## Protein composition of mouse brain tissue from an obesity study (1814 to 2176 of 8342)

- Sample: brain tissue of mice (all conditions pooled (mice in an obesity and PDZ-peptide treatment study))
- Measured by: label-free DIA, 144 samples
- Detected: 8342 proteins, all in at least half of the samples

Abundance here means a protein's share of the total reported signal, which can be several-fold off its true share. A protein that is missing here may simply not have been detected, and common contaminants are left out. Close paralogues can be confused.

symbol,accession,protein_name,amount (ppm),seen_in
Pde9a,O70628,"High affinity cGMP-specific 3',5'-cyclic phosphodiesterase 9A",52,144/144
Nbea,Q9EPN1,Neurobeachin,52,144/144
Csnk2a2,O54833,Casein kinase II subunit alpha',52,144/144
Vps11,Q91W86,Vacuolar protein sorting-associated protein 11 homolog,52,144/144
Scn1b,P97952,Sodium channel regulatory subunit beta-1,52,144/144
Stx12,Q9ER00,Syntaxin-12,52,144/144
Stim1,P70302,Stromal interaction molecule 1,52,144/144
Pnp,P23492,Purine nucleoside phosphorylase,52,144/144
Dag1,Q62165,Dystroglycan 1,52,144/144
H2ac21,Q64522,Histone H2A type 2-B,52,144/144
Cbx3,P23198,Chromobox protein homolog 3,52,144/144
Mfn2,Q80U63,Mitofusin-2,52,144/144
Rabep1,O35551,Rab GTPase-binding effector protein 1,52,144/144
Dctn4,Q8CBY8,Dynactin subunit 4,52,144/144
Ubxn1,Q922Y1,UBX domain-containing protein 1,51,144/144
Lamp5,Q9D387,Lysosome-associated membrane glycoprotein 5,51,143/144
Ralb,Q9JIW9,Ras-related protein Ral-B,51,144/144
Ptgds,O09114,Prostaglandin-H2 D-isomerase,51,144/144
Ap3s1,Q9DCR2,AP-3 complex subunit sigma-1,51,144/144
Srrt,Q99MR6,Serrate RNA effector molecule homolog,51,144/144
Pbdc1,Q9D0B6,Protein PBDC1,51,144/144
Sort1,Q6PHU5,Sortilin,51,144/144
Cyb5b,Q9CQX2,Cytochrome b5 type B,51,144/144
Htt,G3X9H5,Huntingtin,51,144/144
Elavl3,Q60900,ELAV-like protein 3,51,144/144
Naa15,G3X8Y3,"N(alpha)-acetyltransferase 15, NatA auxiliary subunit",51,144/144
Tcea1,P10711,Transcription elongation factor A protein 1,51,144/144
Sorcs1,A0A1B0GRB7,VPS10 domain-containing receptor SorCS1,51,142/144
Ppfia1,B2RXQ2,Ppfia1 protein,51,144/144
Slc30a9,Q5IRJ6,"Proton-coupled zinc antiporter SLC30A9, mitochondrial",51,144/144
Syt7,A0A498WGM0,Synaptotagmin-7,51,144/144
Q91V76,Q91V76,Ester hydrolase C11orf54 homolog,51,144/144
Mink1,G3X9G2,non-specific serine/threonine protein kinase,51,144/144
Ttll12,Q3UDE2,Tubulin--tyrosine ligase-like protein 12,51,144/144
Slc7a14,Q8BXR1,Solute carrier family 7 member 14,51,144/144
Fech,P22315,"Ferrochelatase, mitochondrial",51,144/144
Chpf,Q6IQX7,Chondroitin sulfate synthase 2,51,144/144
Slc4a1,P04919,Band 3 anion transport protein,51,144/144
Ahi1,Q8K3E5,Jouberin,51,144/144
Adgrl1,H7BX15,Adhesion G protein-coupled receptor L1,51,144/144
Cacna2d3,Q9Z1L5,Voltage-dependent calcium channel subunit alpha-2/delta-3,51,144/144
Rcc1,Q8VE37,Regulator of chromosome condensation,50,144/144
Cspg5,Q71M36,Chondroitin sulfate proteoglycan 5,50,144/144
Blvrb,Q923D2,Flavin reductase (NADPH),50,144/144
Arr3,Q9EQP6,Arrestin-C,50,144/144
Fkbp1a,P26883,Peptidyl-prolyl cis-trans isomerase FKBP1A,50,144/144
Tmem126a,Q9D8Y1,Transmembrane protein 126A,50,144/144
Ddx17,Q501J6,Probable ATP-dependent RNA helicase DDX17,50,144/144
Atp9a,A2AQC3,Phospholipid-transporting ATPase,50,144/144
Itm2c,Q91VK4,Integral membrane protein 2C,50,144/144
Bcl2l13,P59017,Bcl-2-like protein 13,50,144/144
Ttc7b,E9Q6P5,Tetratricopeptide repeat protein 7B,50,144/144
Gripap1,Q8VD04,GRIP1-associated protein 1,50,144/144
Tmem9b,Q9JJR8,Transmembrane protein 9B,50,144/144
Sms,P97355,Spermine synthase,50,144/144
Iscu,Q9D7P6,Iron-sulfur cluster assembly enzyme ISCU,50,144/144
Abhd16a,Q9Z1Q2,Phosphatidylserine lipase ABHD16A,50,144/144
Apod,P51910,Apolipoprotein D,50,144/144
Crip1,P63254,Cysteine-rich protein 1,50,144/144
Nif3l1,Q9EQ80,NIF3-like protein 1,50,144/144
Vps4a,Q8VEJ9,Vacuolar protein sorting-associated protein 4A,50,144/144
Bola2,Q8BGS2,BolA-like protein 2,50,144/144
Nop56,Q9D6Z1,Nucleolar protein 56,50,144/144
Abcb8,Q9CXJ4,Mitochondrial potassium channel ATP-binding subunit,50,144/144
Snph,Q80U23,Syntaphilin,50,144/144
Actr3b,Q641P0,Actin-related protein 3B,50,144/144
Psmd12,Q9D8W5,26S proteasome non-ATPase regulatory subunit 12,50,144/144
Snx4,Q91YJ2,Sorting nexin-4,49,144/144
Arhgap10,Q6Y5D8,Rho GTPase-activating protein 10,49,144/144
Rab4a,P56371,Ras-related protein Rab-4A,49,144/144
Pde2a,Q922S4,"cGMP-dependent 3',5'-cyclic phosphodiesterase",49,144/144
Slc25a25,A2ASZ8,Mitochondrial adenyl nucleotide antiporter SLC25A25,49,144/144
Pycr3,Q9DCC4,Pyrroline-5-carboxylate reductase 3,49,144/144
Wfs1,P56695,Wolframin,49,144/144
Exog,Q8C163,"Nuclease EXOG, mitochondrial",49,144/144
Pmch,P56942,Pro-MCH,49,144/144
Exoc8,Q6PGF7,Exocyst complex component 8,49,144/144
Folh1,O35409,Glutamate carboxypeptidase 2,49,144/144
Rbm8a,Q9CWZ3,RNA-binding protein 8A,49,144/144
Iglon5,Q8HW98,IgLON family member 5,49,144/144
Cisd2,Q9CQB5,CDGSH iron-sulfur domain-containing protein 2,49,144/144
Cbs,Q91WT9,Cystathionine beta-synthase,49,144/144
Tubb1,A2AQ07,Tubulin beta-1 chain,49,144/144
Ryr2,E9Q401,Ryanodine receptor 2,49,144/144
Sorbs2,Q3UTJ2,Sorbin and SH3 domain-containing protein 2,49,144/144
Rpl10a,A0A3B2WBL1,Ribosomal protein,49,144/144
Itm2b,O89051,Integral membrane protein 2B,49,144/144
Trim9,Q8C7M3,E3 ubiquitin-protein ligase TRIM9,49,144/144
Atad1,Q9D5T0,Outer mitochondrial transmembrane helix translocase,49,144/144
Mtap,Q9CQ65,S-methyl-5'-thioadenosine phosphorylase,49,144/144
Hap1,O35668,Huntingtin-associated protein 1,49,144/144
Nap1l5,Q9JJF0,Nucleosome assembly protein 1-like 5,49,144/144
Ppp1r12a,Q9DBR7,Protein phosphatase 1 regulatory subunit 12A,49,144/144
Eci2,Q9WUR2,Enoyl-CoA delta isomerase 2,49,144/144
Tjp2,Q9Z0U1,Tight junction protein 2,49,144/144
Ccar2,Q8VDP4,Cell cycle and apoptosis regulator protein 2,49,144/144
Wnk1,P83741,Serine/threonine-protein kinase WNK1,49,144/144
L2hgdh,Q91YP0,"L-2-hydroxyglutarate dehydrogenase, mitochondrial",49,144/144
Pten,O08586,"Phosphatidylinositol 3,4,5-trisphosphate 3-phosphatase and dual-specificity protein phosphatase PTEN",48,144/144
Psph,Q99LS3,Phosphoserine phosphatase,48,144/144
Strn4,P58404,Striatin-4,48,144/144
Cars1,Q9ER72,"Cysteine--tRNA ligase, cytoplasmic",48,144/144
Mecr,Q9DCS3,"Enoyl-[acyl-carrier-protein] reductase, mitochondrial",48,144/144
Rcc2,Q8BK67,Protein RCC2,48,144/144
Gga3,Q8BMI3,ADP-ribosylation factor-binding protein GGA3,48,144/144
Prpsap2,Q8R574,Phosphoribosyl pyrophosphate synthase-associated protein 2,48,144/144
Ddx39a,Q8VDW0,ATP-dependent RNA helicase DDX39A,48,144/144
Acss1,Q99NB1,"Acetyl-coenzyme A synthetase 2-like, mitochondrial",48,144/144
Apoc1,P34928,Apolipoprotein C-I,48,144/144
Rbm39,Q8VH51,RNA-binding protein 39,48,144/144
Gmpr,Q9DCZ1,GMP reductase 1,48,144/144
Mblac2,Q8BL86,Acyl-coenzyme A thioesterase MBLAC2,48,144/144
Ndufaf3,Q9JKL4,NADH dehydrogenase [ubiquinone] 1 alpha subcomplex assembly factor 3,48,144/144
Stub1,Q9WUD1,E3 ubiquitin-protein ligase CHIP,48,144/144
Rab3gap1,Q80UJ7,Rab3 GTPase-activating protein catalytic subunit,48,144/144
Mars1,E9QB02,"Methionine--tRNA ligase, cytoplasmic",48,144/144
Nrgn,P60761,Neurogranin,48,138/144
Prpsap1,Q9D0M1,Phosphoribosyl pyrophosphate synthase-associated protein 1,48,144/144
Aldh18a1,Q9Z110,Delta-1-pyrroline-5-carboxylate synthase,48,144/144
Ap1m1,P35585,AP-1 complex subunit mu-1,48,144/144
Stoml2,Q99JB2,"Stomatin-like protein 2, mitochondrial",48,144/144
Mapk10,A0A5F8MP75,Stress-activated protein kinase JNK,48,144/144
Htra2,Q9JIY5,"Serine protease HTRA2, mitochondrial",48,144/144
Scrn3,Q3TMH2,Secernin-3,47,144/144
Coq9,Q8K1Z0,"Ubiquinone biosynthesis protein COQ9, mitochondrial",47,144/144
Ipo4,Q8VI75,Importin-4,47,144/144
Acy1,A0A0R4J050,N-acyl-aliphatic-L-amino acid amidohydrolase,47,144/144
Ppif,Q99KR7,"Peptidyl-prolyl cis-trans isomerase F, mitochondrial",47,144/144
Dclk2,Q6PGN3,Serine/threonine-protein kinase DCLK2,47,144/144
Smad2,Q62432,Mothers against decapentaplegic homolog 2,47,144/144
Usp7,Q6A4J8,Ubiquitin carboxyl-terminal hydrolase 7,47,144/144
Eif4g2,Q62448,Eukaryotic translation initiation factor 4 gamma 2,47,144/144
Ddc,O88533,Aromatic-L-amino-acid decarboxylase,47,144/144
Nos1,Q9Z0J4,Nitric oxide synthase 1,47,144/144
Vps53,Q8CCB4,Vacuolar protein sorting-associated protein 53 homolog,47,144/144
Plcl2,Q8K394,Inactive phospholipase C-like protein 2,47,144/144
Wdr13,Q91V09,WD repeat-containing protein 13,47,144/144
Mpp3,Q6XE40,Membrane associated guanylate kinase-like protein,47,144/144
Cttnbp2,B9EJA2,Cortactin-binding protein 2,47,144/144
Syt3,G3X9Y1,Synaptotagmin III,47,144/144
Clybl,Q8R4N0,"Citramalyl-CoA lyase, mitochondrial",47,144/144
Smap1,Q91VZ6,Stromal membrane-associated protein 1,47,144/144
Pmpcb,Q9CXT8,Mitochondrial-processing peptidase subunit beta,47,144/144
Tubg1,P83887,Tubulin gamma-1 chain,47,144/144
Mccc1,Q99MR8,"Methylcrotonoyl-CoA carboxylase subunit alpha, mitochondrial",47,144/144
Lars1,Q8BMJ2,"Leucine--tRNA ligase, cytoplasmic",47,144/144
Ttc1,Q91Z38,Tetratricopeptide repeat protein 1,47,144/144
Arpp19,P56212,cAMP-regulated phosphoprotein 19,47,144/144
Cep170b,Q80U49,Centrosomal protein of 170 kDa protein B,47,144/144
Brsk2,Q69Z98,Serine/threonine-protein kinase BRSK2,47,144/144
Tmpo,Q61029,"Lamina-associated polypeptide 2, isoforms beta/delta/epsilon/gamma",46,144/144
Cuta,Q9CQ89,Protein CutA,46,144/144
Mff,Q6PCP5,Mitochondrial fission factor,46,144/144
Anxa3,O35639,Annexin A3,46,144/144
Hint3,Q9CPS6,Adenosine 5'-monophosphoramidase HINT3,46,144/144
Shroom2,A2ALU4,Protein Shroom2,46,144/144
Nck1,Q99M51,SH2/SH3 adapter protein Nck1,46,144/144
Dnaja3,Q99M87,"DnaJ homolog subfamily A member 3, mitochondrial",46,144/144
Dnajb4,Q9D832,DnaJ homolog subfamily B member 4,46,144/144
Chchd6,Q91VN4,MICOS complex subunit Mic25,46,144/144
Serpina1b,P22599,Alpha-1-antitrypsin 1-2,46,144/144
S100a6,P14069,Protein S100-A6,46,144/144
Tfam,P40630,"Transcription factor A, mitochondrial",46,144/144
Avl9,Q80U56,Late secretory pathway protein AVL9 homolog,46,144/144
Abce1,P61222,ATP-binding cassette sub-family E member 1,46,144/144
Rabl3,Q9D4V7,Rab-like protein 3,46,144/144
Sar1b,Q9CQC9,Small COPII coat GTPase SAR1B,46,144/144
Mpdu1,Q9R0Q9,Mannose-P-dolichol utilization defect 1 protein,46,144/144
Mtor,Q9JLN9,Serine/threonine-protein kinase mTOR,46,144/144
Coa3,Q9D2R6,"Cytochrome c oxidase assembly factor 3 homolog, mitochondrial",46,144/144
Lgi2,Q8K4Z0,Leucine-rich repeat LGI family member 2,46,144/144
Slc44a1,Q6X893,Choline transporter-like protein 1,46,144/144
F3,P20352,Tissue factor,46,144/144
Pdpk1,Q9Z2A0,3-phosphoinositide-dependent protein kinase 1,46,144/144
Saraf,Q8R3Q0,Store-operated calcium entry-associated regulatory factor,46,144/144
Ube2d1,P61080,Ubiquitin-conjugating enzyme E2 D1,46,144/144
Rwdd1,Q9CQK7,RWD domain-containing protein 1,45,144/144
Ide,Q8CGB9,Insulin-degrading enzyme,45,144/144
Clvs1,Q9D4C9,Clavesin-1,45,144/144
Dhx15,O35286,ATP-dependent RNA helicase DHX15,45,144/144
Dcps,Q9DAR7,m7GpppX diphosphatase,45,144/144
Ptp4a2,O70274,Protein tyrosine phosphatase type IVA 2,45,144/144
Arhgap26,Q6ZQ82,Rho GTPase-activating protein 26,45,144/144
Pam,P97467,Peptidyl-glycine alpha-amidating monooxygenase,45,144/144
Hook3,Q8BUK6,Protein Hook homolog 3,45,144/144
Prpf8,Q99PV0,Pre-mRNA-processing-splicing factor 8,45,144/144
Rbmxl1,Q91VM5,"RNA binding motif protein, X-linked-like-1",45,144/144
Ttr,P07309,Transthyretin,45,144/144
Ndel1,Q9ERR1,Nuclear distribution protein nudE-like 1,45,144/144
Kcnc3,Q63959,Voltage-gated potassium channel KCNC3,45,144/144
Ilf2,Q9CXY6,Interleukin enhancer-binding factor 2,45,144/144
Gfm1,Q8K0D5,"Elongation factor G, mitochondrial",45,144/144
Uqcc2,Q9CQY6,Ubiquinol-cytochrome c reductase complex assembly factor 2,45,144/144
Bcam,Q9R069,Basal cell adhesion molecule,45,144/144
Apba1,B2RUJ5,Amyloid-beta A4 precursor protein-binding family A member 1,45,144/144
Tnpo1,Q8BFY9,Transportin-1,45,144/144
Atcay,Q8BHE3,Caytaxin,45,144/144
Eif4a1,P60843,Eukaryotic initiation factor 4A-I,45,144/144
Itgb1,P09055,Integrin beta-1,45,144/144
Snx5,Q9D8U8,Sorting nexin-5,45,144/144
Ptrhd1,D3Z4S3,Putative peptidyl-tRNA hydrolase PTRHD1,44,144/144
Mmab,Q9D273,Corrinoid adenosyltransferase MMAB,44,144/144
Mapk8ip3,Q9ESN9,C-Jun-amino-terminal kinase-interacting protein 3,44,144/144
Wipf3,P0C7L0,WAS/WASL-interacting protein family member 3,44,144/144
Eef1b,O70251,Elongation factor 1-beta,44,144/144
Etf1,Q8BWY3,Eukaryotic peptide chain release factor subunit 1,44,144/144
Huwe1,Q7TMY8,E3 ubiquitin-protein ligase HUWE1,44,144/144
Acin1,Q9JIX8,Apoptotic chromatin condensation inducer in the nucleus,44,144/144
Prmt5,A0A0R4J049,Protein arginine N-methyltransferase 5,44,144/144
Chmp3,Q9CQ10,Charged multivesicular body protein 3,44,144/144
Plxnb1,Q8CJH3,Plexin-B1,44,144/144
Stxbp3,Q60770,Syntaxin-binding protein 3,44,144/144
Camkk1,Q8VBY2,Calcium/calmodulin-dependent protein kinase kinase 1,44,144/144
Pfdn5,Q9WU28,Prefoldin subunit 5,44,144/144
Isca2,Q9DCB8,"Iron-sulfur cluster assembly 2 homolog, mitochondrial",44,144/144
Efnb3,O35393,Ephrin-B3,44,144/144
Tspan7,Q62283,Tetraspanin-7,44,144/144
Eif3j1,Q3UGC7,Eukaryotic translation initiation factor 3 subunit J-A,44,144/144
Coro1b,Q9WUM3,Coronin-1B,44,144/144
Chmp1a,Q921W0,Charged multivesicular body protein 1a,44,144/144
Gapvd1,Q6PAR5,GTPase-activating protein and VPS9 domain-containing protein 1,43,144/144
Tsfm,Q9CZR8,"Elongation factor Ts, mitochondrial",43,144/144
Tmed4,Q8R1V4,Transmembrane emp24 domain-containing protein 4,43,144/144
Eif3h,Q91WK2,Eukaryotic translation initiation factor 3 subunit H,43,144/144
Ckap4,Q8BMK4,Cytoskeleton-associated protein 4,43,144/144
Yes1,Q04736,Tyrosine-protein kinase Yes,43,144/144
Rab11fip5,A0A0N4SW73,Rab11 family-interacting protein 5,43,144/144
Txndc12,Q9CQU0,Thioredoxin domain-containing protein 12,43,144/144
Me2,Q99KE1,"NAD-dependent malic enzyme, mitochondrial",43,144/144
Galk1,Q9R0N0,Galactokinase,43,144/144
Acaca,Q5SWU9,Acetyl-CoA carboxylase 1,43,144/144
Gm20521,D3Z5F7,Bcl-2-like protein 2,43,144/144
Mrps17,Q9CQE3,Small ribosomal subunit protein uS17m,43,144/144
Nisch,Q80TM9,Nischarin,43,144/144
Pde1a,Q61481,"Dual specificity calcium/calmodulin-dependent 3',5'-cyclic nucleotide phosphodiesterase 1A",43,144/144
Dtna,Q9D2N4,Dystrobrevin alpha,43,144/144
Ap3m1,Q9JKC8,AP-3 complex subunit mu-1,43,144/144
Ank1,Q02357,Ankyrin-1,43,144/144
Slc30a3,P97441,Probable proton-coupled zinc antiporter SLC30A3,43,144/144
Slc27a1,Q60714,Long-chain fatty acid transport protein 1,43,144/144
Adam10,O35598,Disintegrin and metalloproteinase domain-containing protein 10,43,144/144
Shank3,Q4ACU6,SH3 and multiple ankyrin repeat domains protein 3,43,144/144
Rps17,P63276,Small ribosomal subunit protein eS17,43,144/144
Ipo9,Q91YE6,Importin-9,43,144/144
Pdyn,O35852,Proenkephalin-B,43,136/144
Tcp11l1,Q8BTG3,T-complex protein 11-like protein 1,43,144/144
Cyp46a1,Q9WVK8,Cholesterol 24-hydroxylase,43,144/144
Tusc2,Q9WVF8,Tumor suppressor candidate 2,43,144/144
Exoc3,Q6KAR6,Exocyst complex component 3,43,144/144
Hnrnph1,O35737,Heterogeneous nuclear ribonucleoprotein H,43,144/144
Scg5,P12961,Neuroendocrine protein 7B2,43,144/144
Tecpr1,Q80VP0,Tectonin beta-propeller repeat-containing protein 1,43,144/144
Dst,S4R1P5,Dystonin,43,144/144
Elfn2,Q68FM6,Protein phosphatase 1 regulatory subunit 29,43,144/144
Atg3,Q9CPX6,Ubiquitin-like-conjugating enzyme ATG3,42,144/144
Myg1,Q9JK81,MYG1 exonuclease,42,144/144
Dpm1,O70152,Dolichol-phosphate mannosyltransferase subunit 1,42,144/144
Alg2,Q9DBE8,"Alpha-1,3/1,6-mannosyltransferase ALG2",42,144/144
Sorbs1,A0A5F8MPJ2,Sorbin and SH3 domain containing 1,42,144/144
Stk25,Q9Z2W1,Serine/threonine-protein kinase 25,42,144/144
Lman1,Q9D0F3,Protein ERGIC-53,42,144/144
Cmas,A0A0R4J0B4,N-acylneuraminate cytidylyltransferase,42,144/144
Arhgef2,Q60875,Rho guanine nucleotide exchange factor 2,42,144/144
Elp1,Q7TT37,Elongator complex protein 1,42,144/144
Impdh2,P24547,Inosine-5'-monophosphate dehydrogenase 2,42,144/144
Fam162a,Q9D6U8,Protein FAM162A,42,144/144
Thnsl1,Q8BH55,Threonine synthase-like 1,42,144/144
Micos13,Q8R404,MICOS complex subunit MIC13,42,144/144
Arhgap44,Q5SSM3,Rho GTPase-activating protein 44,42,144/144
Ggps1,Q9WTN0,Geranylgeranyl pyrophosphate synthase,42,144/144
Macrod1,Q922B1,ADP-ribose glycohydrolase MACROD1,42,144/144
Cyth2,P63034,Cytohesin-2,42,144/144
Brsk1,Q5RJI5,Serine/threonine-protein kinase BRSK1,42,144/144
Rbm14,Q8C2Q3,RNA-binding protein 14,42,144/144
Rragb,Q6NTA4,Ras-related GTP-binding protein B,42,144/144
Spag9,Q58A65,C-Jun-amino-terminal kinase-interacting protein 4,42,144/144
Penk,P22005,Proenkephalin-A,42,144/144
Tbcc,A0A0R4J0M1,Tubulin-specific chaperone C,42,144/144
Snrpe,P62305,Small nuclear ribonucleoprotein E,42,144/144
Vps4b,P46467,Vacuolar protein sorting-associated protein 4B,42,144/144
Cacnb1,A0A0R4J194,,42,144/144
Th,P24529,Tyrosine 3-monooxygenase,42,144/144
Camk1,Q91YS8,Calcium/calmodulin-dependent protein kinase type 1,41,144/144
Pitpnb,P53811,Phosphatidylinositol transfer protein beta isoform,41,144/144
Fbl,P35550,rRNA 2'-O-methyltransferase fibrillarin,41,144/144
Specc1,A0A0J9YUR2,Sperm antigen with calponin homology and coiled-coil domains 1,41,144/144
Fgb,Q8K0E8,Fibrinogen beta chain,41,144/144
Arpin,Q9D0A3,Arpin,41,144/144
Tra2b,P62996,Transformer-2 protein homolog beta,41,144/144
Magoh,P61327,Protein mago nashi homolog,41,144/144
Atg7,Q9D906,Ubiquitin-like modifier-activating enzyme ATG7,41,144/144
Hmgcs1,Q8JZK9,"Hydroxymethylglutaryl-CoA synthase, cytoplasmic",41,144/144
Ralgapb,E9Q0J2,Ral GTPase-activating protein subunit beta,41,144/144
Gfra2,O08842,GDNF family receptor alpha-2,41,144/144
Gng10,Q9CXP8,Guanine nucleotide-binding protein G(I)/G(S)/G(O) subunit gamma-10,41,144/144
Gga1,Q8R0H9,ADP-ribosylation factor-binding protein GGA1,41,144/144
Fam131b,E9Q8P8,"Family with sequence similarity 131, member B",41,144/144
Oxsr1,Q6P9R2,Serine/threonine-protein kinase OSR1,41,144/144
Tsnax,Q9QZE7,Translin-associated protein X,41,144/144
Plcl1,Q3USB7,Inactive phospholipase C-like protein 1,41,144/144
Ablim1,Q8K4G5,Actin-binding LIM protein 1,41,144/144
Nenf,Q9CQ45,Neudesin,41,144/144
Prkaca,P05132,cAMP-dependent protein kinase catalytic subunit alpha,41,144/144
Camkk2,Q8C078,Calcium/calmodulin-dependent protein kinase kinase 2,41,144/144
Sst,P60041,Somatostatin,41,126/144
Anxa4,P97429,Annexin A4,41,144/144
Wdr77,Q99J09,Methylosome protein WDR77,41,144/144
Rsu1,Q01730,Ras suppressor protein 1,41,144/144
Usp13,Q5BKP2,Ubiquitin carboxyl-terminal hydrolase 13,41,144/144
Diras1,Q91Z61,GTP-binding protein Di-Ras1,41,144/144
Cul1,Q9WTX6,Cullin-1,41,144/144
Psme2,G3X9V0,Proteasome activator complex subunit 2,41,144/144
Cd82,P40237,CD82 antigen,41,144/144
Pdcd5,P56812,Programmed cell death protein 5,41,144/144
Hdac11,Q91WA3,Histone deacetylase 11,41,144/144
Srr,Q9QZX7,Serine racemase,41,144/144
Map2k6,P70236,Dual specificity mitogen-activated protein kinase kinase 6,41,144/144
Comt,O88587,Catechol O-methyltransferase,41,144/144
Hsdl2,Q2TPA8,Hydroxysteroid dehydrogenase-like protein 2,40,144/144
Mark1,Q8VHJ5,Serine/threonine-protein kinase MARK1,40,144/144
Agap1,Q8BXK8,"Arf-GAP with GTPase, ANK repeat and PH domain-containing protein 1",40,144/144
Copz1,P61924,Coatomer subunit zeta-1,40,144/144
Tmed10,Q9D1D4,Transmembrane emp24 domain-containing protein 10,40,144/144
Pip4k2c,Q91XU3,Phosphatidylinositol 5-phosphate 4-kinase type-2 gamma,40,144/144
Pdxdc1,Q99K01,Pyridoxal-dependent decarboxylase domain-containing protein 1,40,144/144
Pts,Q9R1Z7,6-pyruvoyl tetrahydrobiopterin synthase,40,144/144
Nedd4l,A0A494BAG2,E3 ubiquitin-protein ligase NEDD4-like,40,144/144
Nucb1,Q02819,Nucleobindin-1,40,144/144
Gorasp2,Q99JX3,Golgi reassembly-stacking protein 2,40,144/144
Xiap,Q60989,E3 ubiquitin-protein ligase XIAP,40,144/144
Relch,E9QM90,RAB11-binding protein RELCH,40,144/144
Btbd17,Q9DB72,BTB/POZ domain-containing protein 17,40,144/144
Nans,Q99J77,N-acetylneuraminate-9-phosphate synthase,40,144/144
Nup93,Q8BJ71,Nuclear pore complex protein Nup93,40,144/144
Bclaf1,Q8K019,Bcl-2-associated transcription factor 1,40,144/144
Hnrnpll,Q921F4,Heterogeneous nuclear ribonucleoprotein L-like,40,144/144
Fbxl16,A2RT62,F-box/LRR-repeat protein 16,40,144/144
Cdc42ep4,Q9JM96,Cdc42 effector protein 4,40,144/144
Glg1,Q61543,Golgi apparatus protein 1,40,144/144
Rpl21,O09167,Large ribosomal subunit protein eL21,40,144/144
Abhd14b,E9QN99,Putative protein-lysine deacylase ABHD14B,40,144/144
Mras,O08989,Ras-related protein M-Ras,40,144/144
Tsg101,Q61187,Tumor susceptibility gene 101 protein,40,144/144
Reps1,O54916,RalBP1-associated Eps domain-containing protein 1,40,144/144
Apex1,P28352,DNA repair nuclease/redox regulator APEX1,40,144/144
Hsd17b11,Q9EQ06,Estradiol 17-beta-dehydrogenase 11,40,144/144
Adprs,Q8CG72,ADP-ribosylhydrolase ARH3,40,144/144
Ggct,Q9D7X8,Gamma-glutamylcyclotransferase,40,144/144
Trp53i11,Q4QQM4,Tumor protein p53-inducible protein 11,40,144/144
Stt3b,Q3TDQ1,Dolichyl-diphosphooligosaccharide--protein glycosyltransferase subunit STT3B,40,144/144
Tbc1d17,Q8BYH7,TBC1 domain family member 17,40,144/144
Kif3a,P28741,Kinesin-like protein KIF3A,40,144/144
Pakap,F7AA26,Paralemmin A kinase anchor protein,40,144/144
Dhdh,Q9DBB8,"Trans-1,2-dihydrobenzene-1,2-diol dehydrogenase",40,144/144
Nit1,Q8VDK1,Deaminated glutathione amidase,39,144/144
Sap18,O55128,Histone deacetylase complex subunit SAP18,39,144/144
Dlgap4,B1AZP2,Disks large-associated protein 4,39,144/144
Ptprs,B0V2N1,Receptor-type tyrosine-protein phosphatase S,39,144/144
Vcpip1,Q8CDG3,Deubiquitinating protein VCPIP1,39,144/144
Adcy5,P84309,Adenylate cyclase type 5,39,144/144
Nt5c,Q9JM14,"5'(3')-deoxyribonucleotidase, cytosolic type",39,144/144
Wipf2,Q6PEV3,WAS/WASL-interacting protein family member 2,39,144/144
Apool,Q78IK4,MICOS complex subunit Mic27,39,144/144